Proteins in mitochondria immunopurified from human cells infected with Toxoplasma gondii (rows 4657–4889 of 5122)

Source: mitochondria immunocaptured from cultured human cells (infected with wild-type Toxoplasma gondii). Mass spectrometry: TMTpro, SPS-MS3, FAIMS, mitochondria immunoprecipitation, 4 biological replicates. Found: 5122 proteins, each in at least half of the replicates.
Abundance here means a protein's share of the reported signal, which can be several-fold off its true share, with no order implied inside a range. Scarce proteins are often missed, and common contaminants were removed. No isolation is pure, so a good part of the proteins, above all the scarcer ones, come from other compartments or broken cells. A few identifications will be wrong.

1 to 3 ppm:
Arf-GAP domain and FG repeat-containing protein 1 (AGFG1) from Homo sapiens [annotated in: nucleus and cytoplasmic vesicle]
AP-1 complex subunit gamma-1 (AP1G1) from Homo sapiens [annotated in: Golgi and cytoplasmic vesicle]
Phospholipid-transporting ATPase IG (ATP11C) from Homo sapiens [annotated in: cell membrane and endoplasmic reticulum]
BEN domain-containing protein 3 (BEND3) from Homo sapiens [annotated in: nucleus and nucleolus]
Mitotic checkpoint serine/threonine-protein kinase BUB1 beta (BUB1B) from Homo sapiens [annotated in: cytoplasm and nucleus]
UPF0690 protein C1orf52 (C1orf52) from Homo sapiens
Adenylyl cyclase-associated protein 1 (CAP1) from Homo sapiens [annotated in: cell membrane]
Caspase recruitment domain-containing protein 14 (CARD14) from Homo sapiens [annotated in: cytoplasm]
Caspase recruitment domain-containing protein 19 (CARD19) from Homo sapiens [annotated in: nucleus and endoplasmic reticulum]
Calpastatin (CAST) from Homo sapiens
Cadherin EGF LAG seven-pass G-type receptor 1 (CELSR1) from Homo sapiens [annotated in: cell membrane]
Centromere protein X (CENPX) from Homo sapiens [annotated in: nucleus and chromosome]
Cleavage and polyadenylation specificity factor subunit 2 (CPSF2) from Homo sapiens [annotated in: nucleus]
Probable serine carboxypeptidase CPVL (CPVL) from Homo sapiens
Cellular retinoic acid-binding protein 2 (CRABP2) from Homo sapiens [annotated in: cytoplasm and endoplasmic reticulum]
DDB1- and CUL4-associated factor 8 (DCAF8/PEX19) from Homo sapiens [annotated in: nucleus and cytoplasm]
Dihydropyrimidinase-related protein 2 (DPYSL2) from Homo sapiens [annotated in: cytoplasm and cytosol]
Elongation factor 1-alpha 2 (EEF1A2) from Homo sapiens [annotated in: endoplasmic reticulum]
Translation initiation factor eIF2B subunit epsilon (EIF2B5) from Homo sapiens [annotated in: cytoplasm and cytosol]
ETS-related transcription factor Elf-2 (ELF2) from Homo sapiens [annotated in: nucleus]
Epidermal growth factor receptor substrate 15 (EPS15) from Homo sapiens [annotated in: cytoplasm and cell membrane]
Protein FAM114A2 (FAM114A2) from Homo sapiens
Protein FAM117B (FAM117B) from Homo sapiens
Phenylalanine--tRNA ligase alpha subunit (FARSA) from Homo sapiens [annotated in: cytoplasm]
Peptidyl-prolyl cis-trans isomerase FKBP3 (FKBP3) from Homo sapiens [annotated in: nucleus]
Trifunctional purine biosynthetic protein adenosine-3 (GART) from Homo sapiens
GAS2-like protein 1 (GAS2L1) from Homo sapiens [annotated in: cytoplasm and cytoskeleton]
Guanine nucleotide-binding protein subunit alpha-11 (GNA11/GNA14) from Homo sapiens [annotated in: cell membrane and cytoplasm]
Guanine nucleotide-binding protein subunit alpha-13 (GNA13) from Homo sapiens [annotated in: cell membrane and melanosome]
COP9 signalosome complex subunit 1 (GPS1) from Homo sapiens [annotated in: cytoplasm and nucleus]
General transcription factor IIF subunit 2 (GTF2F2) from Homo sapiens [annotated in: nucleus]
Protein HIRA (HIRA) from Homo sapiens [annotated in: nucleus and pml body]
Helicase-like transcription factor (HLTF) from Homo sapiens [annotated in: cytoplasm and nucleus]
Integrator complex subunit 7 (INTS7) from Homo sapiens [annotated in: nucleus and chromosome]
Inactive histone-lysine N-methyltransferase 2E (KMT2E) from Homo sapiens [annotated in: chromosome and cytoplasm]
Importin subunit alpha-3 (KPNA4) from Homo sapiens [annotated in: cytoplasm and nucleus]
Serine/threonine-protein kinase LATS1 (LATS1) from Homo sapiens [annotated in: cytoplasm and cytoskeleton]
Galectin-3-binding protein (LGALS3BP) from Homo sapiens [annotated in: secreted and extracellular space]
Microtubule-associated serine/threonine-protein kinase 2 (MAST2) from Homo sapiens [annotated in: cytoplasm and cytoskeleton]
Methyl-CpG-binding domain protein 2 (MBD2) from Homo sapiens [annotated in: nucleus and chromosome]
DNA helicase MCM9 (MCM9) from Homo sapiens [annotated in: nucleus and chromosome]
Multiple inositol polyphosphate phosphatase 1 (MINPP1) from Homo sapiens [annotated in: endoplasmic reticulum and secreted]
Metastasis-associated protein MTA3 (MTA3) from Homo sapiens [annotated in: nucleus and cytoplasm]
Natural cytotoxicity triggering receptor 3 ligand 1 (NCR3LG1) from Homo sapiens [annotated in: cell membrane]
Nectin-2 (NECTIN2) from Homo sapiens [annotated in: cell membrane]
Nuclear factor related to kappa-B-binding protein (NFRKB) from Homo sapiens [annotated in: nucleus]
Protein Niban 1 (NIBAN1) from Homo sapiens [annotated in: cytoplasm and membrane]
Nucleoside diphosphate kinase 3 (NME3) from Homo sapiens [annotated in: mitochondrion and cytoplasm]
E3 SUMO-protein ligase NSE2 (NSMCE2) from Homo sapiens [annotated in: nucleus and chromosome]
Inositol polyphosphate 5-phosphatase OCRL (OCRL) from Homo sapiens [annotated in: cytoplasmic vesicle and phagosome membrane]
Protocadherin-7 (PCDH7) from Homo sapiens [annotated in: cell membrane]
Programmed cell death protein 10 (PDCD10) from Homo sapiens [annotated in: cytoplasm and Golgi]
Myomegalin (PDE4DIP) from Homo sapiens [annotated in: Golgi and cytoplasm]
PDZ and LIM domain protein 7 (PDLIM7) from Homo sapiens [annotated in: cytoplasm and cytoskeleton]
Prefoldin subunit 4 (PFDN4) from Homo sapiens [annotated in: nucleus and cytoplasm]
Phosphoacetylglucosamine mutase (PGM3) from Homo sapiens
Phosphatidylinositol 4-kinase alpha (PI4KA) from Homo sapiens [annotated in: cytoplasm and cell membrane]
Phosphatidylinositol transfer protein beta isoform (PITPNB) from Homo sapiens [annotated in: Golgi and endoplasmic reticulum]
Protein phosphatase 1 regulatory subunit 12C (PPP1R12C) from Homo sapiens
Receptor-type tyrosine-protein phosphatase eta (PTPRJ) from Homo sapiens [annotated in: cell membrane and cell projection]
RNA-binding protein 27 (RBM27) from Homo sapiens [annotated in: cytoplasm and nucleus]
RalBP1-associated Eps domain-containing protein 1 (REPS1) from Homo sapiens [annotated in: membrane and clathrin-coated pit]
RecQ-mediated genome instability protein 2 (RMI2) from Homo sapiens [annotated in: nucleus]
RING-box protein 2 (RNF7) from Homo sapiens [annotated in: cytoplasm and nucleus]
Sex comb on midleg-like protein 2 (SCML2) from Homo sapiens [annotated in: nucleus]
Septin-6 (SEPTIN6) from Homo sapiens [annotated in: cytoplasm and cytoskeleton]
Glia-derived nexin (SERPINE2) from Homo sapiens [annotated in: secreted and extracellular space]
Solute carrier family 12 member 9 (SLC12A9) from Homo sapiens [annotated in: cell membrane and lysosome]
Telomerase-binding protein EST1A (SMG6) from Homo sapiens [annotated in: nucleus and nucleolus]
Sterol O-acyltransferase 1 (SOAT1) from Homo sapiens [annotated in: endoplasmic reticulum]
Serine/threonine-protein kinase 35 (STK35) from Homo sapiens [annotated in: nucleus and nucleolus]
Syntaxin-binding protein 2 (STXBP2) from Homo sapiens
Transgelin (TAGLN) from Homo sapiens [annotated in: cytoplasm]
Telomeric repeat-binding factor 2 (TERF2) from Homo sapiens [annotated in: nucleus and chromosome]
Ubiquinol-cytochrome C family reductase UQCRX/QCR9-like protein (TGGT1_201880) from Toxoplasma gondii
Putative U5 snRNP-associated subunit (TGGT1_205220) from Toxoplasma gondii
Uncharacterized protein (TGGT1_205320) from Toxoplasma gondii
MORN repeat-containing protein (TGGT1_207830) from Toxoplasma gondii
Uncharacterized protein (TGGT1_214430) from Toxoplasma gondii
Putative small GTP binding protein rab1a (TGGT1_214770) from Toxoplasma gondii
RNA recognition motif-containing protein (TGGT1_218600) from Toxoplasma gondii
RNA recognition motif-containing protein (TGGT1_223855) from Toxoplasma gondii
RBR-type E3 ubiquitin transferase (TGGT1_226050) from Toxoplasma gondii
T-complex protein 1 subunit alpha (TGGT1_229990) from Toxoplasma gondii
SKIP/SNW domain-containing protein (TGGT1_233190) from Toxoplasma gondii
DNA-directed RNA polymerase II RPB3 (TGGT1_238190) from Toxoplasma gondii
C2H2-type domain-containing protein (TGGT1_239070) from Toxoplasma gondii
Uncharacterized protein (TGGT1_240220) from Toxoplasma gondii
rRNA-processing protein EFG1 (TGGT1_240660) from Toxoplasma gondii
Uncharacterized protein (TGGT1_243200) from Toxoplasma gondii
rRNA-processing protein EBP2 (TGGT1_246730) from Toxoplasma gondii
Cyclin-dependent kinase 2 homolog (TGGT1_249260) from Toxoplasma gondii
Phospholipase/carboxylesterase (TGGT1_254690) from Toxoplasma gondii
Nucleosome assembly protein (Nap) protein (TGGT1_256060) from Toxoplasma gondii
Dihydropteroate synthase (TGGT1_259550) from Toxoplasma gondii
Eukaryotic translation initiation factor 4C (TGGT1_262720) from Toxoplasma gondii
non-specific serine/threonine protein kinase (TGGT1_262730) from Toxoplasma gondii
Uncharacterized protein (TGGT1_263560) from Toxoplasma gondii
E3 ubiquitin-protein ligase listerin (TGGT1_264860) from Toxoplasma gondii
Uncharacterized protein (TGGT1_270220) from Toxoplasma gondii
PWI domain-containing protein (TGGT1_270770) from Toxoplasma gondii
NUC153 domain-containing protein (TGGT1_271100) from Toxoplasma gondii
Pyruvate dehydrogenase complex subunit PD-HE1Beta (TGGT1_272290) from Toxoplasma gondii
Toxoplasma gondii family A protein (TGGT1_278365) from Toxoplasma gondii
Glucose-6-phosphate 1-dehydrogenase (TGGT1_278830) from Toxoplasma gondii
Selenide, water dikinase (TGGT1_280560) from Toxoplasma gondii
Uncharacterized protein (TGGT1_282090) from Toxoplasma gondii
Tic22-like family protein (TGGT1_286050) from Toxoplasma gondii
methionine--tRNA ligase (TGGT1_289300) from Toxoplasma gondii
Uncharacterized protein (TGGT1_289990) from Toxoplasma gondii
Transcription elongation factor A TFIIS (TGGT1_293670) from Toxoplasma gondii
Vacuolar transporter chaperone VTC2 (TGGT1_298630) from Toxoplasma gondii
Transmembrane protein (TGGT1_301480A) from Toxoplasma gondii
THO complex subunit 7 (THOC7) from Homo sapiens [annotated in: cytoplasm and nucleus]
TNFAIP3-interacting protein 1 (TNIP1) from Homo sapiens [annotated in: cytoplasm and nucleus]
Tonsoku-like protein (TONSL) from Homo sapiens [annotated in: nucleus and chromosome]
Torsin-3A (TOR3A) from Homo sapiens [annotated in: cytoplasm and endoplasmic reticulum]
Tastin (TROAP) from Homo sapiens [annotated in: cytoplasm]
Tubulin polyglutamylase TTLL5 (TTLL5) from Homo sapiens [annotated in: cell projection and cilium]
Gamma-tubulin complex component 2 (TUBGCP2) from Homo sapiens [annotated in: cytoplasm and cytoskeleton]
Ubiquitin carboxyl-terminal hydrolase 22 (USP22/USP27X) from Homo sapiens [annotated in: nucleus and cytoplasm]
Vinculin (VCL) from Homo sapiens [annotated in: cell membrane and cell junction]
pre-mRNA 3' end processing protein WDR33 (WDR33) from Homo sapiens [annotated in: nucleus]
NEDD4-like E3 ubiquitin-protein ligase WWP2 (WWP2) from Homo sapiens [annotated in: nucleus]
Zinc finger CCHC domain-containing protein 8 (ZCCHC8) from Homo sapiens [annotated in: nucleus and nucleoplasm]
Zinc finger protein 263 (ZNF263) from Homo sapiens [annotated in: nucleus]
Zinc finger HIT domain-containing protein 1 (ZNHIT1) from Homo sapiens [annotated in: nucleus]

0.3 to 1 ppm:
Axin interactor, dorsalization-associated protein (AIDA) from Homo sapiens
Arfaptin-2 (ARFIP2) from Homo sapiens [annotated in: Golgi]
V-type proton ATPase 116 kDa subunit a 2 (ATP6V0A2) from Homo sapiens [annotated in: cell membrane and endosome membrane]
Copper-transporting ATPase 1 (ATP7A) from Homo sapiens [annotated in: Golgi and cell membrane]
BRD4-interacting chromatin-remodeling complex-associated protein (BICRA) from Homo sapiens [annotated in: nucleus]
BLOC-1-related complex subunit 7 (BORCS7) from Homo sapiens [annotated in: lysosome]
Bromodomain-containing protein 3 (BRD3) from Homo sapiens [annotated in: nucleus and chromosome]
Bromodomain and WD repeat-containing protein 1 (BRWD1) from Homo sapiens [annotated in: cytoplasm and nucleus]
Girdin (CCDC88A) from Homo sapiens [annotated in: cell membrane and cytoplasm]
CAP-Gly domain-containing linker protein 1 (CLIP1) from Homo sapiens [annotated in: cytoplasm and cytoskeleton]
Collagen alpha-1(VI) chain (COL6A1) from Homo sapiens [annotated in: secreted and extracellular space]
Copine-1 (CPNE1) from Homo sapiens [annotated in: nucleus and cytoplasm]
Probable ATP-dependent RNA helicase DDX49 (DDX49) from Homo sapiens [annotated in: nucleus and nucleolus]
EH domain-binding protein 1 (EHBP1) from Homo sapiens [annotated in: cytoplasm and membrane]
Eukaryotic translation initiation factor 3 subunit F (EIF3F) from Homo sapiens [annotated in: cytoplasm]
Eukaryotic translation initiation factor 4E type 2 (EIF4E2) from Homo sapiens [annotated in: cytoplasm and p-body]
RNA polymerase II elongation factor ELL (ELL) from Homo sapiens [annotated in: nucleus and cajal body]
Exocyst complex component 8 (EXOC8) from Homo sapiens [annotated in: cytoplasm and perinuclear region]
Fanconi anemia group M protein (FANCM) from Homo sapiens [annotated in: nucleus]
F-box only protein 11 (FBXO11) from Homo sapiens [annotated in: nucleus and chromosome]
Lysosomal alpha-glucosidase (GAA) from Homo sapiens [annotated in: lysosome]
GRB10-interacting GYF protein 1 (GIGYF1) from Homo sapiens
Homeobox protein Hox-B7 (HOXB7) from Homo sapiens [annotated in: nucleus]
Insulin-like growth factor 1 receptor (IGF1R) from Homo sapiens [annotated in: cell membrane]
Protein jagged-2 (JAG2) from Homo sapiens [annotated in: membrane]
KATNB1-like protein 1 (KATNBL1) from Homo sapiens [annotated in: nucleus and cytoplasm]
Lysophospholipid acyltransferase LPCAT4 (LPCAT4) from Homo sapiens [annotated in: endoplasmic reticulum]
Low-density lipoprotein receptor-related protein 11 (LRP11) from Homo sapiens [annotated in: membrane]
Leucine-rich repeat-containing protein 40 (LRRC40) from Homo sapiens
E3 ubiquitin-protein ligase MARCHF6 (MARCHF6) from Homo sapiens [annotated in: endoplasmic reticulum]
MAGUK p55 subfamily member 7 (MPP7) from Homo sapiens [annotated in: membrane and lateral cell membrane]
Nck-associated protein 5-like (NCKAP5L) from Homo sapiens [annotated in: cytoplasm and cytoskeleton]
E3 ubiquitin-protein ligase NEDD4 (NEDD4) from Homo sapiens [annotated in: cytoplasm and nucleus]
NIF3-like protein 1 (NIF3L1) from Homo sapiens [annotated in: cytoplasm and nucleus]
Osteoclast-stimulating factor 1 (OSTF1) from Homo sapiens [annotated in: cytoplasm]
Pecanex-like protein 3 (PCNX3) from Homo sapiens [annotated in: membrane]
Plasmanylethanolamine desaturase 1 (PEDS1) from Homo sapiens [annotated in: endoplasmic reticulum]
Pleckstrin homology-like domain family A member 2 (PHLDA2) from Homo sapiens [annotated in: cytoplasm and membrane]
Pleckstrin homology-like domain family A member 3 (PHLDA3) from Homo sapiens [annotated in: cytoplasm and membrane]
Pleckstrin homology-like domain family B member 1 (PHLDB1) from Homo sapiens
GPI ethanolamine phosphate transferase 3, catalytic subunit (PIGO) from Homo sapiens [annotated in: endoplasmic reticulum]
Protein phosphatase 1 regulatory subunit 12B (PPP1R12B) from Homo sapiens [annotated in: cytoplasm and cytoskeleton]
cAMP-dependent protein kinase type I-beta regulatory subunit (PRKAR1B) from Homo sapiens [annotated in: cell membrane]
Proline-rich protein 12 (PRR12) from Homo sapiens [annotated in: nucleus and postsynaptic density]
Proteasome subunit beta type-3 (PSMB3) from Homo sapiens [annotated in: cytoplasm and nucleus]
Tyrosine-protein phosphatase non-receptor type 11 (PTPN11) from Homo sapiens [annotated in: cytoplasm and nucleus]
Ras-related protein Rab-30 (RAB30) from Homo sapiens [annotated in: membrane and Golgi]
Ras-related protein Ral-B (RALB) from Homo sapiens [annotated in: cell membrane and midbody]
RNA-binding protein 12 (RBM12) from Homo sapiens [annotated in: nucleus]
RNA-binding protein 41 (RBM41) from Homo sapiens
Rho-associated protein kinase 1 (ROCK1) from Homo sapiens [annotated in: cytoplasm and cytoskeleton]
Histone-lysine N-methyltransferase SETD1A (SETD1A) from Homo sapiens [annotated in: nucleus and chromosome]
Homeobox protein SIX4 (SIX4) from Homo sapiens [annotated in: nucleus and cytoplasm]
Sulfate transporter (SLC26A2) from Homo sapiens [annotated in: cell membrane and apical cell membrane]
Sodium-dependent neutral amino acid transporter B(0)AT2 (SLC6A15) from Homo sapiens [annotated in: membrane]
Nonsense-mediated mRNA decay factor SMG9 (SMG9) from Homo sapiens
Transcription factor Sp3 (SP3) from Homo sapiens [annotated in: nucleus and pml body]
Sphingosine kinase 1 (SPHK1) from Homo sapiens [annotated in: cytoplasm and nucleus]
SLIT-ROBO Rho GTPase-activating protein 2 (SRGAP2/SRGAP2C) from Homo sapiens [annotated in: cell membrane and cell projection]
Serine/arginine-rich splicing factor 8 (SRSF8) from Homo sapiens [annotated in: nucleus]
Nesprin-2 (SYNE2) from Homo sapiens [annotated in: nucleus and sarcoplasmic reticulum membrane]
Transcription elongation factor A protein-like 4 (TCEAL4) from Homo sapiens [annotated in: nucleus]
Telomeric repeat-binding factor 2-interacting protein 1 (TERF2IP) from Homo sapiens [annotated in: nucleus and cytoplasm]
Uncharacterized protein (TGGT1_204500) from Toxoplasma gondii
At hook motif protein (TGGT1_206640) from Toxoplasma gondii
Chromosome condensation regulator repeat protein (TGGT1_211310) from Toxoplasma gondii
Signal peptidase (TGGT1_214090) from Toxoplasma gondii
Micro-fibrillar-associated protein 1 (TGGT1_214590) from Toxoplasma gondii
peptidylprolyl isomerase (TGGT1_216630) from Toxoplasma gondii
Uncharacterized protein (TGGT1_217000) from Toxoplasma gondii
Alba 1 (TGGT1_221380) from Toxoplasma gondii
PHD-finger domain-containing protein (TGGT1_224260) from Toxoplasma gondii
KHDC4/BBP-like KH-domain type I domain-containing protein (TGGT1_226320) from Toxoplasma gondii
4-hydroxy-3-methylbut-2-enyl diphosphate reductase (TGGT1_227420) from Toxoplasma gondii
Uncharacterized protein (TGGT1_227910) from Toxoplasma gondii
Putative small nuclear ribonucleoprotein polypeptide A (TGGT1_229210) from Toxoplasma gondii
Xaa-Pro dipeptidase (TGGT1_233310) from Toxoplasma gondii
Uncharacterized protein (TGGT1_234390) from Toxoplasma gondii
S-adenosylmethionine synthase (TGGT1_240690) from Toxoplasma gondii
LITAF domain-containing protein (TGGT1_246220) from Toxoplasma gondii
Ribosomal protein l7/l12 c-terminal domain-containing protein (TGGT1_251950) from Toxoplasma gondii
Uncharacterized protein (TGGT1_254570) from Toxoplasma gondii
Actin like protein ALP2a (TGGT1_258050) from Toxoplasma gondii
DNA-directed RNA polymerase subunit beta (TGGT1_258210) from Toxoplasma gondii
Uncharacterized protein (TGGT1_258970) from Toxoplasma gondii
Uncharacterized protein (TGGT1_272770) from Toxoplasma gondii
Uncharacterized protein (TGGT1_279380) from Toxoplasma gondii
Endonuclease IV APN (TGGT1_288680) from Toxoplasma gondii
Thioredoxin (TGGT1_293870) from Toxoplasma gondii
RNA helicase (TGGT1_298020) from Toxoplasma gondii
Uncharacterized protein (TGGT1_300180) from Toxoplasma gondii
tRNA carboxymethyluridine synthase (TGGT1_305480) from Toxoplasma gondii
AMP-binding enzyme domain-containing protein (TGGT1_310150) from Toxoplasma gondii
Alpha-1,4 glucan phosphorylase (TGGT1_310670) from Toxoplasma gondii
Zinc finger, C3HC4 type (RING finger) domain-containing protein (TGGT1_315950) from Toxoplasma gondii
Uncharacterized protein (TGGT1_319510) from Toxoplasma gondii
eIF2 kinase IF2K-D (Incomplete catalytic triad) (TGGT1_319610) from Toxoplasma gondii
Treslin (TICRR) from Homo sapiens [annotated in: nucleus]
Tumor necrosis factor receptor superfamily member 10B (TNFRSF10B) from Homo sapiens [annotated in: membrane]
Poly [ADP-ribose] polymerase tankyrase-1 (TNKS/TNKS2) from Homo sapiens [annotated in: cytoplasm and Golgi]
TOX high mobility group box family member 4 (TOX4) from Homo sapiens [annotated in: nucleus and chromosome]
USP6 N-terminal-like protein (USP6NL) from Homo sapiens [annotated in: Golgi and cytoplasmic vesicle]
DNA repair protein complementing XP-C cells (XPC) from Homo sapiens [annotated in: nucleus and chromosome]
DNA repair protein XRCC4 (XRCC4) from Homo sapiens [annotated in: nucleus and chromosome]
Zinc finger homeobox protein 3 (ZFHX3) from Homo sapiens [annotated in: nucleus and cytoplasm]
Zinc finger protein 770 (ZNF770) from Homo sapiens [annotated in: nucleus]